**Heat shock protein family A (Hsp70) member 4 like (HSPA4L) in Macaca fascicularis**

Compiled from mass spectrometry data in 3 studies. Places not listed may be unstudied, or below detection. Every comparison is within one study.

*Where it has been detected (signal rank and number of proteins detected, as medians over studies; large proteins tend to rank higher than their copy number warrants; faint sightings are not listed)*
- sperm: rank 180 of 1500 (1 study)
- spinal cord: rank 520 of 5200 (1 study)
- cerebral cortex: rank 550 of 5300 (1 study)

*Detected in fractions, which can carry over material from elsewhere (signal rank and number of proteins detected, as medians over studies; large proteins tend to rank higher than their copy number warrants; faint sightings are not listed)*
- cerebral cortex, synaptosomes: rank 330 of 7900 (1 study)